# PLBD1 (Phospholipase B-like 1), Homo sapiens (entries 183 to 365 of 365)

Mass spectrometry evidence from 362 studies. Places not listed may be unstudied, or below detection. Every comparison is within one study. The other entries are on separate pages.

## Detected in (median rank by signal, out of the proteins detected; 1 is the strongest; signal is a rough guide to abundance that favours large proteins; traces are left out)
  SK-MEL-2 cells; no. 3500 of 6600 (1 study)
  T47D cells; no. 3600 of 6900 (1 study)
  microglia; no. 3800 of 7200 (1 study)
  occipital artery; no. 2900 of 4200 (1 study)
  cerebral organoids; no. 3900 of 7700 (2 studies, 3500 to 4300)
  GP2d cells; no. 3700 of 6700 (1 study)
  kidney; no. 3100 of 4600 (2 studies, 1800 to 4300)
  embryoid bodies; no. 3800 of 7200 (1 study)
  embryonic stem cells; no. 4000 of 8000 (2 studies, 2900 to 5100)
  AML blasts; no. 3400 of 5800 (2 studies, 2500 to 4300)
  OE33 cells; no. 3100 of 4600 (2 studies, 2500 to 3600)
  heart left ventricle; no. 3700 of 6800 (2 studies, 3600 to 3900)
  PSN1 cells; no. 4300 of 8900 (1 study)
  articular chondrocytes; no. 3900 of 7200 (1 study)
  Panc-1 cells; no. 3700 of 6600 (5 studies, 3200 to 4800)
  iPSC-derived cardioids; no. 3100 of 4600 (1 study)
  carotid atherosclerotic plaque; no. 3100 of 4400 (1 study)
  KYSE-270 cells; no. 4300 of 8300 (1 study)
  HepG2 cells; no. 4200 of 7800 (2 studies, 3800 to 4600)
  jejunal enterocytes; no. 3700 of 6200 (1 study)
  A2780 cells; no. 4200 of 7600 (2 studies, 3300 to 5000)
  CD34+ hematopoietic stem/progenitor cells; no. 4000 of 7000 (1 study)
  AML cells; no. 3800 of 6000 (1 study)
  HaCaT cells; no. 4500 of 8400 (1 study)
  jejunal mucosa; no. 3900 of 6400 (1 study)
  intestinal organoid monolayers (Homo sapiens with microbial community); no. 3900 of 6300 (1 study)
  cancer cell lines; no. 4100 of 6900 (2 studies, 3700 to 4500)
  SW620 cells; no. 4200 of 7300 (2 studies, 4000 to 4400)
  pluripotent stem cells; no. 3700 of 5600 (1 study)
  breast; no. 4100 of 6600 (2 studies, 3700 to 4400)
  iPSC-derived endothelial cells; no. 4100 of 6700 (1 study)
  kidney cortex; no. 4000 of 6200 (1 study)
  MDA-MB-468 cells; no. 5300 of 11000 (1 study)
  MD55A3 cells; no. 4500 of 7700 (1 study)
  HEK293 cells; no. 5400 of 11000 (1 study)
  Caco-2 cells (Homo sapiens with Severe acute respiratory syndrome coronavirus 2); no. 4500 of 7400 (1 study)
  K562 cells; no. 4600 of 7700 (5 studies, 3200 to 5000)
  Caco-2 cells; no. 4600 of 7400 (1 study)
  RKO cells; no. 4600 of 7300 (3 studies, 3300 to 4700)
  left ventricle; no. 4400 of 6700 (2 studies, 4000 to 4900)
  DLD-1 cells; no. 5200 of 8900 (3 studies, 1800 to 5500)
  SW480 cells; no. 4900 of 7900 (1 study)
  kidney tubular epithelial cells; no. 5300 of 9200 (1 study)
  TT cells; no. 5000 of 8100 (1 study)
  placenta barrier model; no. 4800 of 7200 (1 study)
  LS180 cells; no. 5900 of 11000 (1 study)
  293T cells; no. 5100 of 7600 (1 study)
  renal proximal tubular epithelial cells; no. 5100 of 7500 (1 study)
  renal proximal tubular epithelial cells (Homo sapiens with BK polyomavirus); no. 5100 of 7500 (1 study)
  PC-3 cells; no. 5100 of 7500 (1 study)
  293T cells (Homo sapiens with Severe acute respiratory syndrome coronavirus 2); no. 5200 of 7600 (1 study)
  colon organoids; no. 5200 of 7500 (1 study)
  foreskin fibroblasts; no. 5600 of 8800 (1 study)
  LS1034 cells; no. 5400 of 7900 (1 study)

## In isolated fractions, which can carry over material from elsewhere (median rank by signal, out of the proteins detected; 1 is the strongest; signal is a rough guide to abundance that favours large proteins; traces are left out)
  KM12L4a cells, culture medium; no. 74 of 2700 (1 study)
  K562 cells, lysosomes; no. 120 of 3700 (1 study)
  LoVo cells, culture medium; no. 160 of 2100 (1 study)
  neutrophils, neutrophil extracellular traps; no. 95 of 640 (1 study)
  MIA PaCa-2 cells, culture medium; no. 140 of 1100 (1 study)
  LoVo cells, extracellular vesicles; no. 220 of 2000 (1 study)
  PANC-1 cells, culture medium; no. 260 of 1200 (1 study)
  K562 cells, lysosomal insoluble fraction; no. 460 of 3600 (1 study)
  A549 cells, late endosomes (Homo sapiens with Influenza A virus); no. 690 of 7200 (1 study)
  skin, amyloid fibril extract; no. 500 of 1900 (1 study)
  bronchoalveolar lavage fluid, depleted of abundant proteins; no. 500 of 1700 (1 study)
  pancreatic ductal adenocarcinoma cells, secretome; no. 730 of 3100 (1 study)
  RKO cells, culture medium; no. 650 of 2200 (1 study)
  colorectal cancer organoids, culture medium; no. 880 of 3700 (1 study)
  MDA-MB-231 cells, culture medium; no. 780 of 2700 (1 study)
  A549 cells, early endosomes (Homo sapiens with Influenza A virus); no. 1900 of 7400 (1 study)

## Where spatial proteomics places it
  nucleus (UniProt gives lysosome); NCI-H1568 cells, NCI-H2009 cells
  lysosome; liver

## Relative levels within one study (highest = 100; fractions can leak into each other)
  stomach cancer cell lines 100, pancreas cancer cell lines 87, liver cancer cell lines 42, large intestine cancer cell lines 34, down to thyroid cancer cells 6
  HCC1937 cells 100, HCC70 cells 91, BT-549 cells 60, HCC1569 cells 52, down to HCC1954 cells 21
  CAL-51 cells 100, BT-20 cells 34, HCC38 cells 28, HCC1419 cells 22, down to MCF7 cells 12
  HCC1937 cells 100, MDA-MB-468 cells 61, BT-549 cells 55, HCC2157 cells 46, down to SUM185PE cells 26
  Kupffer cells 100
  induced pluripotent stem cells 100, embryoid bodies 68, foreskin fibroblasts 23
  RKO cells 100, induced pluripotent stem cells 55, HT-29 cells 26
  embryoid bodies 100, embryonic stem cells 75, foreskin fibroblasts 48
  SU.86.86 cells 100, KYSE-270 cells 46, TT cells 26, COR-L24 cells 13
  2102Ep cells 100, embryonic stem cells 4
  induced pluripotent stem cells 100, iPSC-derived endothelial cells 25
  stromal vascular fraction 100, white adipose tissue 9
  PLC/PRF/5 cells 100, Huh7 cells 54, HLE cells 47, HLF cells 38, down to Hep3B cells 2
  SK-MEL-2 cells 100, A431 cells 19, K562 cells 15, LPS141 cells 14
  Panc 10.05 cells 100, HPAC cells 98, AsPC-1 cells 97, MIA PaCa-2 cells 68, down to SW1990 cells 19
  MCF7 cells 100, RKO cells 26, HEK293 cells 7, HepG2 cells 6, down to A549 cells 1
  fractions of MDA-MB-231 cells: large extracellular vesicles 100, blebbisomes 46, motile vesicles 40, small extracellular vesicles 40

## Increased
  ascending colon biopsies from pediatric patients; Crohn's disease affected area vs control: 2.2-fold (n=32)
  sorted CD14++CD16- classical blood monocytes of adults; ARDS vs healthy control: 7.3-fold (n=4)
  engineered cardiac microtissues from human embryonic stem cell-derived cardiomyocytes and fibroblasts; hESC-macrophage engraftment vs no macrophages, day 14: 4.3-fold (n=9)
  colorectal adenocarcinoma tissue of colorectal cancer patients vs colonic mucosa of colorectal cancer patients; colorectal adenocarcinoma vs matched benign colonic mucosa: 1.8-fold (n=15)
  embryoid bodies differentiated from human HS980 embryonic stem cells vs human HS980 embryonic stem cells; embryoid body differentiation vs undifferentiated stem cells: 1.3-fold (n=3)
  microdissected parenchymal regions of pancreas from pancreatic ductal adenocarcinoma patients; neoplastic parenchyma vs histologically healthy acinar parenchyma: 3.7-fold (n=9)
  human HEK293 cells; ATP5F1B knockout vs wild type: quantified only in ATP5F1B KO (n=3)
  human HEK293 wild-type cells; hypoxia (1% O2, 1 week) vs normoxia (21% O2): 2.4-fold (n=3)
  induced hepatocytes differentiated from human iPSCs in culture vs human induced pluripotent stem cells; induced hepatocytes vs iPSCs, both control: 1.9-fold (n=5)
  human induced pluripotent stem cells 201B7 vs human dermal fibroblasts HDF1388 in culture; iPSC 201B7 vs parental dermal fibroblasts: quantified only in iPSC (n=3)
  infrarenal abdominal aorta tissue from human adults; aneurysm tissue without thrombus vs control aorta: 7.3-fold (n=5)
  human iPSC-derived cardiomyocytes; day 60 vs day 5 of maturation, wild type: quantified only in WT day 60 flat (n=3)
  human iPSC-derived cardiomyocytes; day 60 vs day 5 of maturation, cTnC D65A mutant: quantified only in D65A day 60 flat (n=3)
  human induced pluripotent stem cells differentiated into keratinocytes in culture; day 17 of differentiation vs day 0: 1.6-fold (n=5)
  human KOLF2.1J iPSCs differentiated into neurons in culture; day 14 of neuronal differentiation vs undifferentiated iPSCs: 1.6-fold (n=5)
  human KOLF2.1J iPSCs differentiated into neurons in culture; day 21 of neuronal differentiation vs undifferentiated iPSCs: 2.4-fold (n=5)
  human KOLF2.1J iPSCs differentiated into neurons in culture; day 28 of neuronal differentiation vs undifferentiated iPSCs: 2.8-fold (n=5)
  human Ff-I01 iPSCs differentiated into hepatocyte-like cells in 2D culture; day 11 of differentiation vs day 0 iPSCs: 1.7-fold (n=3)
  human Ff-I01 iPSCs differentiated into hepatocyte-like cells in 2D culture; day 13 of differentiation vs day 0 iPSCs: 2.9-fold (n=3)
  human Ff-I01 iPSCs differentiated into hepatocyte-like cells in 2D culture; day 17 of differentiation vs day 0 iPSCs: 6.3-fold (n=2)
  human Ff-I01 iPSCs differentiated into hepatocyte-like cells in 2D culture; day 21 of differentiation vs day 0 iPSCs: 3.6-fold (n=3)
  lysosomes isolated by Lyso-IP from human K562 CRISPRi cells (total lysosomal extract); MYLIP knockdown vs non-targeting control: 1.6-fold (n=3)
  adjacent non-tumour kidney tissue from patients with chromophobe renal cell carcinoma; chromophobe renal cell carcinoma tumour vs adjacent healthy kidney tissue: quantified only in chRCC tumour (n=10)
  RIPA-soluble protein fraction of human liver tissue; severe alcohol-related hepatitis vs healthy liver: 3.3-fold (n=11)
  RIPA-soluble protein fraction of human liver tissue; severe alcohol-related hepatitis vs alcohol-related cirrhosis: 3.7-fold (n=12)
  membrane proteins from human lung adenocarcinoma cell lines; CL1-5 cell line vs CL1-0 cell line: 6.8-fold (n=3)
  human MCF-7 breast cancer cells FACS-sorted from 3D spheroids; co-culture with neural progenitor cells vs spheroids alone: 7.4-fold (n=4)
  human PANC-1 pancreatic cancer cells; PRLX-93936 (500 nM, 10 h) vs DMSO: 1.8-fold (n=3)
  human PANC-1 pancreatic cancer cells; RMC-7977 (168 h) vs DMSO: 1.8-fold (n=3)
  human pancreatic ductal adenocarcinoma cells; sotorasib (3 days) vs DMSO: 2-fold (n=3)
  human pancreatic ductal adenocarcinoma cells; sotorasib (5 days) vs DMSO: 1.6-fold (n=3)
  human PaTu-8902 pancreatic cancer cells; 500 nM brequinar (7 days) vs DMSO: 1.7-fold (n=3)
  human PaTu-8902 pancreatic cancer cells; 5 uM brequinar (7 days) vs DMSO: 1.8-fold (n=3)
  human PaTu-8988T pancreatic cancer cells; 5 uM brequinar (24 h) vs DMSO: 1.4-fold (n=3)
  skin biopsies of human volunteers; skin incision vs contralateral non-incised skin: 2-fold (n=21)
  full-thickness skin biopsies from leg wounds of healthy older adults; 2 days after wounding vs 1 day after wounding: 2.2-fold (n=14)
  full-thickness skin biopsies from leg wounds of healthy older adults; 7 days after wounding vs 1 day after wounding: 1.5-fold (n=14)
  skin tape strips from adults with moderate-to-severe atopic dermatitis, abrocitinib arm; abrocitinib 4 weeks vs before treatment, lesional skin: 2.6-fold (n=11)
  sonicate fluid from arthroplasty components removed at revision surgery from people; periprosthetic joint infection vs non-infectious arthroplasty failure: 3.4-fold (n=24)
  postoperative abdominal drain fluid from patients after pancreatic surgery; postoperative leakage vs no leakage, day 3 after surgery: 1.7-fold (n=14)
  human SW620 colorectal adenocarcinoma cells vs human SW480 colorectal adenocarcinoma cells; SW620 vs SW480 cells: 1.8-fold (n=3)

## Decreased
  human Calu-3 cells; SARS-CoV-2 infection (24 h) vs mock: 1.3-fold (n=3)
  human pluripotent stem cell-derived cardiac organoids (DM-matured) with corrected DSP gene; INCB054329 vs vehicle in DSP-corrected organoids: 1.7-fold (n=4)
  10-week cortical organoids differentiated from human induced pluripotent stem cells vs human induced pluripotent stem cells (UCLiOO017-A-1 line); cortical organoids (IDMA medium) vs undifferentiated iPSCs: quantified only in iPSC (n=3)
  embryoid bodies differentiated from human hi12 iPSCs vs human hi12 induced pluripotent stem cells; embryoid bodies vs iPSCs: 1.5-fold (n=3)
  H9 human embryonic stem cells differentiating into induced neurons by NGN2 induction; day 1 vs day 0 of neuronal differentiation: 1.4-fold (n=2)
  H9 human embryonic stem cells differentiating into induced neurons by NGN2 induction; day 2 vs day 0 of neuronal differentiation: 2.1-fold (n=2)
  H9 human embryonic stem cells differentiating into induced neurons by NGN2 induction; day 4 vs day 0 of neuronal differentiation: 2.5-fold (n=2)
  H9 human embryonic stem cells differentiating into induced neurons by NGN2 induction; day 6 vs day 0 of neuronal differentiation: 3.2-fold (n=2); this study has 3 more such comparisons
  human iPSC-derived cells carrying doxycycline-inducible NGN2, cultured feeder-free; day 7 of neuronal induction vs undifferentiated iPSCs: 3.3-fold (n=3)
  human iPSC-derived cells carrying doxycycline-inducible NGN2, cultured feeder-free; day 14 of neuronal induction vs undifferentiated iPSCs: 3.7-fold (n=3)
  human iPSC-derived endothelial cells vs human induced pluripotent stem cells; iPSC-derived endothelial cells (day 21) vs undifferentiated iPSCs: 3.6-fold (n=3)
  human induced pluripotent stem cells differentiated into keratinocytes in culture; passage 0 vs day 17 of differentiation: 7.1-fold (n=5)
  human KOLF2.1J iPSCs differentiated into neurons in culture; day 3 of neuronal differentiation vs undifferentiated iPSCs: 2.4-fold (n=5)
  human KOLF2.1J iPSCs differentiated into neurons in culture; day 7 of neuronal differentiation vs undifferentiated iPSCs: 2.7-fold (n=5)
  human Ff-I01 iPSCs differentiated into hepatocyte-like cells in 2D culture; day 4 of differentiation vs day 0 iPSCs: 1.7-fold (n=2)
  lysosomes isolated by Lyso-IP from human K562 CRISPRi cells (total lysosomal extract); ATP6V1E1 knockdown vs non-targeting control: 3.2-fold (n=3)
  human K562 chronic myeloid leukemia cells and their imatinib-resistant derivative ImR; imatinib-resistant ImR vs parental K562, both drug-free: 1.5-fold (n=4)
  fresh-frozen tumour tissue from patients with liver or bile duct cancers; hepatocellular carcinoma vs intrahepatic cholangiocarcinoma on normal liver: 2.2-fold (n=6)
  surgically resected lung tissue from lung adenocarcinoma patients; lung adenocarcinoma vs matched adjacent normal lung: 2.1-fold (n=22)
  early-stage non-small cell lung cancer tumours; large cell neuroendocrine carcinoma vs adenocarcinoma: 1.5-fold (n=10)
  human MCF7 breast cancer cells; long-term estrogen-deprived (LTED) vs parental, both serum-starved and unstimulated: quantified only in parental 0 min (n=3)
  human MCF7 breast cancer cells; tamoxifen-resistant (TAMR) vs parental, both serum-starved and unstimulated: 1.6-fold (n=3)
  human MCF7 breast cancer cells; long-term estrogen deprivation vs parental regular medium: 7.7-fold (n=3)
  human MO3.13 oligodendroglial cell line; PMA (96 h) vs untreated: 1.6-fold (n=3)
  human MO3.13 oligodendroglial cell line; PMA vs untreated: 1.7-fold (n=3)
  human OV231 ovarian cancer cells; wheldone (1 µM, 24 h) vs DMSO: 1.5-fold (n=3)
  human OVCAR3 ovarian cancer cells; wheldone (1 µM, 24 h) vs DMSO: 1.7-fold (n=3)
  human induced pluripotent stem cell-derived retinal pigment epithelium monolayers; 12 h after enzymatic dissociation vs undissociated monolayer: 1.4-fold (n=3)
  human induced pluripotent stem cell-derived retinal pigment epithelium monolayers; 48 h after enzymatic dissociation vs undissociated monolayer: 2-fold (n=3)
  saliva of adults with stage III grade C periodontitis; 6 months after non-surgical periodontal treatment vs before treatment: 1.6-fold (n=10)
  sputum of adults and adolescents; primary ciliary dyskinesia vs cystic fibrosis before therapy: 2.3-fold (n=29)
  small extracellular vesicles from human triple-negative breast cancer cells; chloroquine vs untreated: 1.4-fold (n=3)
  human naive pluripotent stem cells differentiated in 2D culture toward trophectoderm; 2% DMSO vs N2B27 medium without DMSO: 1.9-fold

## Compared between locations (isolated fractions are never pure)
  Homo sapiens; embryonal carcinoma cells vs foreskin fibroblasts: quantified only in EC cells (n=3)
  Homo sapiens A549 cells; late vs early endosomes, infected without amphotericin B: 3.9-fold higher (n=3)
  extracellular vesicles isolated by density gradient from postmortem brain tissue of individuals with Alzheimer's disease; density fraction 4 (endo-lysosomal-enriched EVs) vs fraction 1 (plasma membrane-enriched EVs): 15-fold higher (n=8)
  extracellular vesicles isolated by density gradient from postmortem brain tissue of individuals with Alzheimer's disease; density fraction 8 vs fraction 1: 56-fold higher (n=5)
  archival FFPE triple-negative breast cancer tissue, laser-microdissected cellular neighborhoods; immune-enriched vs tumor-enriched cellular neighborhood: 7.2-fold higher (n=4)
  conditioned medium of human DiFi colorectal cancer cells; exomeres vs extracellular vesicle pellet, 3D culture: 3.3-fold higher (n=3)
  conditioned medium of human DiFi colorectal cancer cells grown in a 3D hollow-fiber bioreactor; heavy EVs vs small EVs: quantified only in Heavy EVs (n=4)
  conditioned medium of human DiFi colorectal cancer cells grown in a 3D hollow-fiber bioreactor; non-vesicular fraction vs small EVs: quantified only in Non-vesicular (n=4)
  laser-capture microdissected formalin-fixed lung tissue from humans; fibroblastic foci vs IPF alveoli: 5.4-fold lower (n=12)
  Homo sapiens; fibroblasts vs iPSCs: 4.1-fold lower (n=3)
  Homo sapiens; foreskin fibroblasts vs HS980 embryonic stem cells: 1.6-fold lower (n=3)
  Homo sapiens; HLE cells vs PH5CH hepatocytes: quantified only in HLE (n=3)
  Homo sapiens; hiPS cells vs HEK293 cells, both carrying inducible KRAB-dCas9: 11-fold higher (n=3)
  Homo sapiens; low-density vs normal-density neutrophils, both from G-CSF-treated donors: 7.3-fold lower (n=6)
  Homo sapiens; monocytes vs CD8+ T cells: 7.3-fold higher (n=4)
  Homo sapiens; islets vs exocrine tissue, non-pregnant: 3.2-fold lower (n=6)
  Homo sapiens; RKO cells vs iPSCs: 1.8-fold higher (n=3)
  Homo sapiens; skull vs pelvis: 1.6-fold lower (n=15)
  Homo sapiens; whole adipose tissue vs stromal vascular fraction: 9.7-fold lower (n=7)